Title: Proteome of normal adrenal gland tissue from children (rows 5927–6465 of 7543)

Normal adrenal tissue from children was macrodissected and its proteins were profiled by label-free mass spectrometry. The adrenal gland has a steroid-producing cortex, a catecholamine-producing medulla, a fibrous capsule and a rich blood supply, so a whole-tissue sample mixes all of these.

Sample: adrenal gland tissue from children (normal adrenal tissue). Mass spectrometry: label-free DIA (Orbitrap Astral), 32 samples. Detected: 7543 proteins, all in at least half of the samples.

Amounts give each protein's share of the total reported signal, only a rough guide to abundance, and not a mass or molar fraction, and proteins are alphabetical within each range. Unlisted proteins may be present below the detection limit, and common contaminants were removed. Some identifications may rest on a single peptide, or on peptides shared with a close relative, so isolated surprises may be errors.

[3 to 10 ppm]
gene,protein_name
AACS,Acetoacetyl-CoA synthetase
AAR2,Protein AAR2 homolog
AATF,Protein AATF
ABCB11,Bile salt export pump
ABCC2,ATP-binding cassette sub-family C member 2
ACBD6,Acyl-CoA-binding domain-containing protein 6
ACSL6,Long-chain-fatty-acid--CoA ligase 6
ACTR5,Actin-related protein 5
ADAM22,Disintegrin and metalloproteinase domain-containing protein 22
ADAMTSL3,ADAMTS-like protein 3
ADAMTSL4,ADAMTS-like protein 4
ADCY3,Adenylate cyclase type 3
AFF4,AF4/FMR2 family member 4
ALKBH5,RNA demethylase ALKBH5
ALOX15B,Polyunsaturated fatty acid lipoxygenase ALOX15B
ALS2,Alsin
AMBRA1,Activating molecule in BECN1-regulated autophagy protein 1
AMOTL2,Angiomotin-like protein 2
ANAPC5,Anaphase-promoting complex subunit 5
ANGPTL6,Angiopoietin-related protein 6
ANKRD27,Ankyrin repeat domain-containing protein 27
ANKRD46,Ankyrin repeat domain-containing protein 46
ANKRD52,Serine/threonine-protein phosphatase 6 regulatory ankyrin repeat subunit C
ANKZF1,tRNA endonuclease ANKZF1
AP3S2,AP-3 complex subunit sigma-2
AP5M1,AP-5 complex subunit mu-1
APBA3,Amyloid-beta A4 precursor protein-binding family A member 3
APBB1,Amyloid beta precursor protein binding family B member 1
APBB1IP,Amyloid beta A4 precursor protein-binding family B member 1-interacting protein
APBB2,Amyloid beta precursor protein binding family B member 2
APOBEC3C,DNA dC->dU-editing enzyme APOBEC-3C
APOF,Apolipoprotein F
AQP1,Aquaporin-1
ARHGAP31,Rho GTPase-activating protein 31
ARHGAP32,Rho GTPase-activating protein 32
ARHGAP45,Rho GTPase-activating protein 45
ARHGEF10L,Rho guanine nucleotide exchange factor 10-like protein
ARHGEF15,Rho guanine nucleotide exchange factor 15
ARID3B,AT-rich interactive domain-containing protein 3B
ARIH2,E3 ubiquitin-protein ligase ARIH2
ARMH3,Armadillo-like helical domain-containing protein 3
ART4,Ecto-ADP-ribosyltransferase 4
ASAP2,"Arf-GAP with SH3 domain, ANK repeat and PH domain-containing protein 2"
ASB8,Ankyrin repeat and SOCS box protein 8
ASNS,Asparagine synthetase [glutamine-hydrolyzing]
ASTN1,Astrotactin-1
ATAD2,ATPase family AAA domain-containing protein 2
ATF7IP,Activating transcription factor 7-interacting protein 1
ATG12,Ubiquitin-like protein ATG12
ATP1A2,Sodium/potassium-transporting ATPase subunit alpha-2
ATP1A3,Sodium/potassium-transporting ATPase subunit alpha-3
ATP9B,Probable phospholipid-transporting ATPase IIB
ATXN1,Ataxin-1
AZU1,Azurocidin
B4GALT1,"Beta-1,4-galactosyltransferase 1"
BACE1,Beta-secretase 1
BAIAP2,BAR/IMD domain-containing adapter protein 2
BBS5,BBSome complex member BBS5
BBX,HMG box transcription factor BBX
BIRC2,Baculoviral IAP repeat-containing protein 2
BLTP1,Bridge-like lipid transfer protein family member 1
BNIP2,BCL2/adenovirus E1B 19 kDa protein-interacting protein 2
BRD1,Bromodomain-containing protein 1
BSCL2,Seipin
BSDC1,BSD domain-containing protein 1
BTBD2,BTB/POZ domain-containing protein 2
C12orf57,Protein C10
C1D,Nuclear nucleic acid-binding protein C1D
CABIN1,Calcineurin-binding protein cabin-1
CALHM2,Calcium homeostasis modulator protein 2
CARD11,Caspase recruitment domain-containing protein 11
CARD9,Caspase recruitment domain-containing protein 9
CARMIL2,"Capping protein, Arp2/3 and myosin-I linker protein 2"
CASC3,Protein CASC3
CBLB,E3 ubiquitin-protein ligase CBL-B
CC2D1B,Coiled-coil and C2 domain-containing protein 1B
CCDC186,Coiled-coil domain-containing protein 186
CCDC25,Coiled-coil domain-containing protein 25
CCDC28A,Coiled-coil domain-containing protein 28A
CCDC71L,Coiled-coil domain-containing protein 71L
CCDC80,Coiled-coil domain-containing protein 80
CCDC88B,Coiled-coil domain-containing protein 88B
CCM2,Cerebral cavernous malformations 2 protein
CD59,CD59 glycoprotein
CD63,CD63 antigen
CD99L2,CD99 antigen-like protein 2
CDK14,Cyclin-dependent kinase 14
CDK17,Cyclin-dependent kinase 17
CDK4,Cyclin-dependent kinase 4
CDKN2AIP,CDKN2A-interacting protein
CEP170B,Centrosomal protein of 170 kDa protein B
CEP250,Centrosome-associated protein CEP250
CEP76,Centrosomal protein of 76 kDa
CEP97,Centrosomal protein of 97 kDa
CFAP298,Cilia- and flagella-associated protein 298
CFAP410,Cilia- and flagella-associated protein 410
CHRAC1,Chromatin accessibility complex protein 1
CHST3,Carbohydrate sulfotransferase 3
CHSY1,Chondroitin sulfate synthase 1
CKM,Creatine kinase M-type
CLCN3,H(+)/Cl(-) exchange transporter 3
CLEC11A,C-type lectin domain family 11 member A
CLIC5,Chloride intracellular channel protein 5
CNNM2,Metal transporter CNNM2
CNOT4,CCR4-NOT transcription complex subunit 4
CNOT8,CCR4-NOT transcription complex subunit 8
CNTNAP1,Contactin-associated protein 1
COCH,Cochlin
COIL,Coilin
COL8A2,Collagen alpha-2(VIII) chain
COMMD6,COMM domain-containing protein 6
COMMD8,COMM domain-containing protein 8
COMP,Cartilage oligomeric matrix protein
COQ10A,"Coenzyme Q-binding protein COQ10 homolog A, mitochondrial"
COX15,Heme A synthase COX15
COX6A1,"Cytochrome c oxidase subunit 6A1, mitochondrial"
CPM,Carboxypeptidase M
CPXM1,Probable carboxypeptidase X1
CRADD,Death domain-containing protein CRADD
CREBBP,CREB-binding protein
CRLF3,Cytokine receptor-like factor 3
CROT,Peroxisomal carnitine O-octanoyltransferase
CRYBG3,Very large A-kinase anchor protein
CSNK1E,Casein kinase I isoform epsilon
CTCF,Transcriptional repressor CTCF
CTDP1,RNA polymerase II subunit A C-terminal domain phosphatase
CTU1,Cytoplasmic tRNA 2-thiolation protein 1
CTU2,Cytoplasmic tRNA 2-thiolation protein 2
CUEDC1,CUE domain-containing protein 1
CUL9,Cullin-9
CWC15,Spliceosome-associated protein CWC15 homolog
CWC22,Pre-mRNA-splicing factor CWC22 homolog
CXADR,Coxsackievirus and adenovirus receptor
CYB561A3,Lysosomal membrane ascorbate-dependent ferrireductase CYB561A3
CYTH4,Cytohesin-4
DAP,Death-associated protein 1
DCAF13,DDB1- and CUL4-associated factor 13
DDX49,Probable ATP-dependent RNA helicase DDX49
DEF6,Differentially expressed in FDCP 6 homolog
DEF8,Differentially expressed in FDCP 8 homolog
DENND3,DENN domain-containing protein 3
DHX33,ATP-dependent RNA helicase DHX33
DHX40,Probable ATP-dependent RNA helicase DHX40
DHX58,ATP-dependent RNA helicase DHX58
DIMT1,Dimethyladenosine transferase
DIPK2A,Divergent protein kinase domain 2A
DMAC1,Distal membrane-arm assembly complex protein 1
DMPK,Myotonin-protein kinase
DNAJB9,DnaJ homolog subfamily B member 9
DNAJC16,DnaJ homolog subfamily C member 16
DNAJC30,"DnaJ homolog subfamily C member 30, mitochondrial"
DNMT3A,DNA (cytosine-5)-methyltransferase 3A
DOK3,Docking protein 3
DPAGT1,UDP-N-acetylglucosamine--dolichyl-phosphate N-acetylglucosaminephosphotransferase
DPH1,2-(3-amino-3-carboxypropyl)histidine synthase subunit 1
DPY19L4,Probable C-mannosyltransferase DPY19L4
DTNB,Dystrobrevin beta
DUS2,tRNA-dihydrouridine(20) synthase [NAD(P)+]-like
EBAG9,Receptor-binding cancer antigen expressed on SiSo cells
EDIL3,EGF-like repeat and discoidin I-like domain-containing protein 3
EIF2AK3,Eukaryotic translation initiation factor 2-alpha kinase 3
EIF2D,Eukaryotic translation initiation factor 2D
ELF1,ETS-related transcription factor Elf-1
ELK1,ETS domain-containing protein Elk-1
EMC10,ER membrane protein complex subunit 10
EMC9,ER membrane protein complex subunit 9
EMID1,EMI domain-containing protein 1
EML6,Echinoderm microtubule-associated protein-like 6
ENO3,Beta-enolase
EPM2A,Laforin
ERCC1,DNA excision repair protein ERCC-1
ERO1B,ERO1-like protein beta
EVL,Ena/VASP-like protein
EXOSC8,Exosome complex component RRP43
F2R,Proteinase-activated receptor 1
FABP6,Gastrotropin
FAM120C,Constitutive coactivator of PPAR-gamma-like protein 2
FAM89B,Leucine repeat adapter protein 25
FAP,Prolyl endopeptidase FAP
FARP2,"FERM, ARHGEF and pleckstrin domain-containing protein 2"
FASTKD5,"FAST kinase domain-containing protein 5, mitochondrial"
FBH1,F-box DNA helicase 1
FBXL7,F-box/LRR-repeat protein 7
FBXO21,F-box only protein 21
FCN3,Ficolin-3
FDX2,"Ferredoxin-2, mitochondrial"
FGF2,Fibroblast growth factor 2
FKBP1B,Peptidyl-prolyl cis-trans isomerase FKBP1B
FLCN,Folliculin
FLRT2,Leucine-rich repeat transmembrane protein FLRT2
FMO1,Flavin-containing monooxygenase 1
FMO3,Flavin-containing monooxygenase 3
FOXRED2,FAD-dependent oxidoreductase domain-containing protein 2
FRMD4A,FERM domain-containing protein 4A
FTSJ1,tRNA (cytidine(32)/guanosine(34)-2'-O)-methyltransferase
GALNT16,Polypeptide N-acetylgalactosaminyltransferase 16
GARRE1,Granule associated Rac and RHOG effector protein 1
GAS6,Growth arrest-specific protein 6
GBP4,Guanylate-binding protein 4
GET1,Guided entry of tail-anchored proteins factor 1
GFOD2,Glucose-fructose oxidoreductase domain-containing protein 2
GINM1,Glycoprotein integral membrane protein 1
GIPC3,PDZ domain-containing protein GIPC3
GNA12,Guanine nucleotide-binding protein subunit alpha-12
GNAI3,Guanine nucleotide-binding protein G(i) subunit alpha-3
GNL2,Nucleolar GTP-binding protein 2
GNPNAT1,Glucosamine 6-phosphate N-acetyltransferase
GORAB,RAB6-interacting golgin
GP5,Platelet glycoprotein V
GPATCH1,G patch domain-containing protein 1
GPATCH11,G patch domain-containing protein 11
GPATCH8,G patch domain-containing protein 8
GPR108,Protein GPR108
GPS2,G protein pathway suppressor 2
GPSM1,G-protein-signaling modulator 1
GRAMD2B,GRAM domain-containing protein 2B
GRK6,G protein-coupled receptor kinase 6
GRTP1,Growth hormone-regulated TBC protein 1
GSK3B,Glycogen synthase kinase-3 beta
GSTCD,Glutathione S-transferase C-terminal domain-containing protein
GTPBP2,GTP-binding protein 2
HCFC2,Host cell factor 2
HDDC3,"Guanosine-3',5'-bis(diphosphate) 3'-pyrophosphohydrolase MESH1"
HEATR6,HEAT repeat-containing protein 6
HIC1,Hypermethylated in cancer 1 protein
HID1,Protein HID1
HMG20B,SWI/SNF-related matrix-associated actin-dependent regulator of chromatin subfamily E member 1-related
HMGN4,High mobility group nucleosome-binding domain-containing protein 4
HSD3B1,3 beta-hydroxysteroid dehydrogenase/Delta 5-->4-isomerase type 1
IBTK,Inhibitor of Bruton tyrosine kinase
ICMT,Protein-S-isoprenylcysteine O-methyltransferase
IFRD2,Interferon-related developmental regulator 2
IFT20,Intraflagellar transport protein 20 homolog
IFT56,Intraflagellar transport protein 56
IGF1R,Insulin-like growth factor 1 receptor
IGFBP7,Insulin-like growth factor-binding protein 7
IGKV2D-24/IGKV2-24,Probable non-functional immunoglobulin kappa variable 2D-24
INHBE,Inhibin beta E chain
ITM2B,Integral membrane protein 2B
KCNA4,Potassium voltage-gated channel subfamily A member 4
KCNMA1,Calcium-activated potassium channel subunit alpha-1
KCNQ1,Potassium voltage-gated channel subfamily KQT member 1
KCTD18,BTB/POZ domain-containing protein KCTD18
KDELR2,ER lumen protein-retaining receptor 2
KHNYN,Protein KHNYN
KIAA1191,Putative monooxygenase p33MONOX
KIF21A,Kinesin-like protein KIF21A
KLHL9,Kelch-like protein 9
KMT2B,Histone-lysine N-methyltransferase 2B
KRIT1,Krev interaction trapped protein 1
LAGE3,EKC/KEOPS complex subunit LAGE3
LGALS7,Galectin-7
LMBRD1,Lysosomal cobalamin transport escort protein LMBD1
LRCH3,DISP complex protein LRCH3
LRRC14,Leucine-rich repeat-containing protein 14
LRRK2,Leucine-rich repeat serine/threonine-protein kinase 2
MAEA,E3 ubiquitin-protein transferase MAEA
MAFG,Transcription factor MafG
MAGI1,"Membrane-associated guanylate kinase, WW and PDZ domain-containing protein 1"
MAN1A2,"Mannosyl-oligosaccharide 1,2-alpha-mannosidase IB"
MAN1B1,"Endoplasmic reticulum mannosyl-oligosaccharide 1,2-alpha-mannosidase"
MAP3K11,Mitogen-activated protein kinase kinase kinase 11
MAP3K7CL,MAP3K7 C-terminal-like protein
MAP7,Ensconsin
MAPKAP1,Target of rapamycin complex 2 subunit MAPKAP1
MAPT,Microtubule-associated protein tau
MARCHF6,E3 ubiquitin-protein ligase MARCHF6
MBD3,Methyl-CpG-binding domain protein 3
MBP,Myelin basic protein
MCM6,DNA replication licensing factor MCM6
MED4,Mediator of RNA polymerase II transcription subunit 4
MED6,Mediator of RNA polymerase II transcription subunit 6
MEGF8,Multiple epidermal growth factor-like domains protein 8
MFSD8,Major facilitator superfamily domain-containing protein 8
MGAT4B,"Alpha-1,3-mannosyl-glycoprotein 4-beta-N-acetylglucosaminyltransferase B"
MGLL,Monoglyceride lipase
MGME1,Mitochondrial genome maintenance exonuclease 1
MID1,E3 ubiquitin-protein ligase Midline-1
MIS12,Protein MIS12 homolog
MIX23,Protein MIX23
MMGT1,ER membrane protein complex subunit 5
MPLKIP,M-phase-specific PLK1-interacting protein
MPND,MPN domain-containing protein
MPV17L2,Mpv17-like protein 2
MRNIP,MRN complex-interacting protein
MRPL9,Large ribosomal subunit protein bL9m
MRPS14,Small ribosomal subunit protein uS14m
MRPS6,Small ribosomal subunit protein bS6m
MSI1,RNA-binding protein Musashi homolog 1
MST1,Hepatocyte growth factor-like protein
MSTO1,Protein misato homolog 1
MTG1,Mitochondrial ribosome-associated GTPase 1
MTHFD2,"Bifunctional methylenetetrahydrofolate dehydrogenase/cyclohydrolase, mitochondrial"
MTUS1,Microtubule-associated tumor suppressor 1
MYL4,Myosin light chain 4
MYZAP,Myocardial zonula adherens protein
NCKAP5L,Nck-associated protein 5-like
NDE1,Nuclear distribution protein nudE homolog 1
NDRG3,Protein NDRG3
NDUFB2,"NADH dehydrogenase [ubiquinone] 1 beta subcomplex subunit 2, mitochondrial"
NEO1,Neogenin
NFATC1,"Nuclear factor of activated T-cells, cytoplasmic 1"
NFATC2,"Nuclear factor of activated T-cells, cytoplasmic 2"
NFIA,Nuclear factor 1 A-type
NFKBIB,NF-kappa-B inhibitor beta
NKIRAS2,NF-kappa-B inhibitor-interacting Ras-like protein 2
NOTCH3,Neurogenic locus notch homolog protein 3
NPHP1,Nephrocystin-1
NPTN,Neuroplastin
NR2F6,Nuclear receptor subfamily 2 group F member 6
NSD3,Histone-lysine N-methyltransferase NSD3
NTN4,Netrin-4
OARD1,ADP-ribose glycohydrolase OARD1
OAS1,2'-5'-oligoadenylate synthase 1
OCIAD2,OCIA domain-containing protein 2
OPA3,Optic atrophy 3 protein
OSBP2,Oxysterol-binding protein 2
OSBPL10,Oxysterol-binding protein-related protein 10
OXNAD1,Oxidoreductase NAD-binding domain-containing protein 1
P3H3,Prolyl 3-hydroxylase 3
PALS1,Protein PALS1
PAN2,PAN2-PAN3 deadenylation complex catalytic subunit PAN2
PANK3,Pantothenate kinase 3
PARP16,Protein mono-ADP-ribosyltransferase PARP16
PDZRN3,E3 ubiquitin-protein ligase PDZRN3
PECR,Peroxisomal trans-2-enoyl-CoA reductase
PENK,Proenkephalin-A
PEX14,Peroxisomal membrane protein PEX14
PGAP4,GPI-N-acetylgalactosamine transferase PGAP4
PHETA1,Sesquipedalian-1
PHPT1,14 kDa phosphohistidine phosphatase
PHYH,"Phytanoyl-CoA dioxygenase, peroxisomal"
PICK1,PRKCA-binding protein
PIGBOS1,Protein PIGBOS1
PIGR,Polymeric immunoglobulin receptor
PIP4P2,"Type 2 phosphatidylinositol 4,5-bisphosphate 4-phosphatase"
PITPNM2,Membrane-associated phosphatidylinositol transfer protein 2
PITPNM3,Membrane-associated phosphatidylinositol transfer protein 3
PKP2,Plakophilin-2
PLA2G15,Lysosomal phospholipase A and acyltransferase
PLAT,Tissue-type plasminogen activator
PLCB1,"1-phosphatidylinositol 4,5-bisphosphate phosphodiesterase beta-1"
PLCL1,Inactive phospholipase C-like protein 1
PLEKHH3,Pleckstrin homology domain-containing family H member 3
PLXNB3,Plexin-B3
PNPLA4,Patatin-like phospholipase domain-containing protein 4
POGLUT2,Protein O-glucosyltransferase 2
POLB,DNA polymerase beta
POLE4,DNA polymerase epsilon subunit 4
POLR2D,DNA-directed RNA polymerase II subunit RPB4
POLR3GL,DNA-directed RNA polymerase III subunit RPC7-like
PPIP5K1,Inositol hexakisphosphate and diphosphoinositol-pentakisphosphate kinase 1
PPM1E,Protein phosphatase 1E
PPP1R3D,Protein phosphatase 1 regulatory subunit 3D
PPP4R1,Serine/threonine-protein phosphatase 4 regulatory subunit 1
PRG2,Bone marrow proteoglycan
PRPF18,Pre-mRNA-splicing factor 18
PRUNE2,Protein prune homolog 2
PTP4A1,Protein tyrosine phosphatase type IVA 1
PTPN14,Tyrosine-protein phosphatase non-receptor type 14
PTPRK,Receptor-type tyrosine-protein phosphatase kappa
PTPRU,Receptor-type tyrosine-protein phosphatase U
PTX3,Pentraxin-related protein PTX3
PWWP2B,PWWP domain-containing protein 2B
PXDC1,PX domain-containing protein 1
RAB27B,Ras-related protein Rab-27B
RAB43,Ras-related protein Rab-43
RAB6B,Ras-related protein Rab-6B
RABEPK,Rab9 effector protein with kelch motifs
RAD9A,Cell cycle checkpoint control protein RAD9A
RAPGEF1,Rap guanine nucleotide exchange factor 1
RAPGEF6,Rap guanine nucleotide exchange factor 6
RASA2,Ras GTPase-activating protein 2
RASA4,Ras GTPase-activating protein 4
RASAL2,Ras GTPase-activating protein nGAP
RB1,Retinoblastoma-associated protein
RB1CC1,RB1-inducible coiled-coil protein 1
RBL2,Retinoblastoma-like protein 2
RCE1,CAAX prenyl protease 2
RFC1,Replication factor C subunit 1
RFTN2,Raftlin-2
RIF1,Telomere-associated protein RIF1
RING1,E3 ubiquitin-protein ligase RING1
RIOK2,Serine/threonine-protein kinase RIO2
RNASEL,2-5A-dependent ribonuclease
RNF141,RING finger protein 141
RNLS,Renalase
RPP25,Ribonuclease P protein subunit p25
RPP30,Ribonuclease P protein subunit p30
RPS26,Small ribosomal subunit protein eS26
RPS6KB1,Ribosomal protein S6 kinase beta-1
RRAD,GTP-binding protein RAD
RRP7A,Ribosomal RNA-processing protein 7 homolog A
RTF2,Replication termination factor 2
RTN3,Reticulon-3
S100P,Protein S100-P
SARDH,"Sarcosine dehydrogenase, mitochondrial"
SCAF11,Protein SCAF11
SCAP,Sterol regulatory element-binding protein cleavage-activating protein
SCIN,Scinderin
SCO1,"Protein SCO1 homolog, mitochondrial"
SCYL3,Protein-associating with the carboxyl-terminal domain of ezrin
SELENON,Selenoprotein N
SELENOS,Selenoprotein S
SENP7,Sentrin-specific protease 7
SESN3,Sestrin-3
SESTD1,SEC14 domain and spectrin repeat-containing protein 1
SEZ6L2,Seizure 6-like protein 2
SF3B5,Splicing factor 3B subunit 5
SGPP1,Sphingosine-1-phosphate phosphatase 1
SGSM3,Small G protein signaling modulator 3
SH2B1,SH2B adapter protein 1
SHARPIN,Sharpin
SHH,Sonic hedgehog protein
SIGMAR1,Sigma non-opioid intracellular receptor 1
SIN3B,Paired amphipathic helix protein Sin3b
SIRT1,NAD-dependent protein deacetylase sirtuin-1
SKAP2,Src kinase-associated phosphoprotein 2
SLC14A1,Urea transporter 1
SLC25A19,Mitochondrial thiamine pyrophosphate carrier
SLC25A23,Mitochondrial adenyl nucleotide antiporter SLC25A23
SLC25A25,Mitochondrial adenyl nucleotide antiporter SLC25A25
SLC25A51,Mitochondrial nicotinamide adenine dinucleotide transporter SLC25A51
SLC41A3,Solute carrier family 41 member 3
SLC47A1,Multidrug and toxin extrusion protein 1
SLITRK4,SLIT and NTRK-like protein 4
SMARCAL1,SWI/SNF-related matrix-associated actin-dependent regulator of chromatin subfamily A-like protein 1
SMC6,Structural maintenance of chromosomes protein 6
SMG1,Serine/threonine-protein kinase SMG1
SMG9,Nonsense-mediated mRNA decay factor SMG9
SMPDL3A,Cyclic GMP-AMP phosphodiesterase SMPDL3A
SNAP47,Synaptosomal-associated protein 47
SNIP1,Smad nuclear-interacting protein 1
SNX11,Sorting nexin-11
SNX32,Sorting nexin-32
SORCS2,VPS10 domain-containing receptor SorCS2
SORL1,Sortilin-related receptor
SOWAHC,Ankyrin repeat domain-containing protein SOWAHC
SPNS3,"SPNS lysolipid transporter 3, sphingosine-1-phosphate (putative)"
SPOUT1,28S rRNA (uridine-N(3))-methyltransferase
SPPL2B,Signal peptide peptidase-like 2B
SRR,Serine racemase
SSH1,Protein phosphatase Slingshot homolog 1
STAP2,Signal-transducing adaptor protein 2
STX2,Syntaxin-2
STX3,Syntaxin-3
STXBP4,Syntaxin-binding protein 4
SUMF1,Formylglycine-generating enzyme
SYBU,Syntabulin
TAF4,Transcription initiation factor TFIID subunit 4
TAF6L,TAF6-like RNA polymerase II p300/CBP-associated factor-associated factor 65 kDa subunit 6L
TAMM41,"Phosphatidate cytidylyltransferase, mitochondrial"
TAOK1,Serine/threonine-protein kinase TAO1
TARBP1,tRNA (guanosine(18)-2'-O)-methyltransferase TARBP1
TASOR2,Protein TASOR 2
TATDN3,Deoxyribonuclease TATDN3
TAX1BP1,Tax1-binding protein 1
TBC1D10A,TBC1 domain family member 10A
TBC1D2,TBC1 domain family member 2A
TBC1D7,TBC1 domain family member 7
TDRKH,Tudor and KH domain-containing protein
TEAD1,Transcriptional enhancer factor TEF-1
TFE3,Transcription factor E3
TG,Thyroglobulin
THEMIS2,Protein THEMIS2
THG1L,Probable tRNA(His) guanylyltransferase
TIA1,Cytotoxic granule associated RNA binding protein TIA1
TLK2,Serine/threonine-protein kinase tousled-like 2
TMEM102,Transmembrane protein 102
TMEM11,"Transmembrane protein 11, mitochondrial"
TMEM131,Transmembrane protein 131
TMEM132A,Transmembrane protein 132A
TMEM168,Transmembrane protein 168
TMEM201,Transmembrane protein 201
TMEM209,Transmembrane protein 209
TMEM222,Transmembrane protein 222
TMEM237,Transmembrane protein 237
TMEM256,Transmembrane protein 256
TMEM260,Protein O-mannosyl-transferase TMEM260
TMT1B,Thiol S-methyltransferase TMT1B
TNFAIP8L1,Tumor necrosis factor alpha-induced protein 8-like protein 1
TP53BP2,Apoptosis-stimulating of p53 protein 2
TPK1,Thiamine pyrophosphokinase 1
TPST2,Protein-tyrosine sulfotransferase 2
TRAF6,TNF receptor-associated factor 6
TRAPPC10,Trafficking protein particle complex subunit 10
TRAPPC2/TRAPPC2B,Trafficking protein particle complex subunit 2
TREX1,Three-prime repair exonuclease 1
TRIM14,Tripartite motif-containing protein 14
TRIM24,Transcription intermediary factor 1-alpha
TTC39C,Tetratricopeptide repeat protein 39C
TTI1,TELO2-interacting protein 1 homolog
TUBGCP6,Gamma-tubulin complex component 6
TUT7,Terminal uridylyltransferase 7
TYK2,Non-receptor tyrosine-protein kinase TYK2
UBE2H,Ubiquitin-conjugating enzyme E2 H
UBE2J2,Ubiquitin-conjugating enzyme E2 J2
UBE2Q1,Ubiquitin-conjugating enzyme E2 Q1
UBP1,Upstream-binding protein 1
UBTD2,Ubiquitin domain-containing protein 2
UCHL1,Ubiquitin carboxyl-terminal hydrolase isozyme L1
UGT2A2,UDP-glucuronosyltransferase 2A2
ULK3,Serine/threonine-protein kinase ULK3
UNC13B,Protein unc-13 homolog B
UNC13D,Protein unc-13 homolog D
UNC93B1,Protein unc-93 homolog B1
UNKL,Putative E3 ubiquitin-protein ligase UNKL
USP32,Ubiquitin carboxyl-terminal hydrolase 32
USP35,Ubiquitin carboxyl-terminal hydrolase 35
UTP6,U3 small nucleolar RNA-associated protein 6 homolog
WAC,WW domain-containing adapter protein with coiled-coil
WDR35,WD repeat-containing protein 35
WDR45B,WD repeat domain phosphoinositide-interacting protein 3
WDR6,tRNA (34-2'-O)-methyltransferase regulator WDR6
WDR73,Integrator complex assembly factor WDR73
WDR74,WD repeat-containing protein 74
WHR1,Winged helix repair factor 1
WRN,Bifunctional 3'-5' exonuclease/ATP-dependent helicase WRN
WWC2,Protein WWC2
WWOX,WW domain-containing oxidoreductase
XXYLT1,Xyloside xylosyltransferase 1
XYLT2,Xylosyltransferase 2
YEATS2,YEATS domain-containing protein 2
YRDC,Threonylcarbamoyl-AMP synthase
ZBTB4,Zinc finger and BTB domain-containing protein 4
ZC3H13,Zinc finger CCCH domain-containing protein 13
ZC3H4,Zinc finger CCCH domain-containing protein 4
ZC3H7A,Zinc finger CCCH domain-containing protein 7A
ZCCHC17,Zinc finger CCHC domain-containing protein 17
ZDHHC20,Palmitoyltransferase ZDHHC20
ZMPSTE24,CAAX prenyl protease 1 homolog
ZMYM2,Zinc finger MYM-type protein 2
ZMYND8,MYND-type zinc finger-containing chromatin reader ZMYND8
ZNF219,Zinc finger protein 219
ZNF24,Zinc finger protein 24
ZNF512B,Zinc finger protein 512B
ZNF618,Zinc finger protein 618
ZNF622,Cytoplasmic 60S subunit biogenesis factor ZNF622
ZSWIM4,Zinc finger SWIM domain-containing protein 4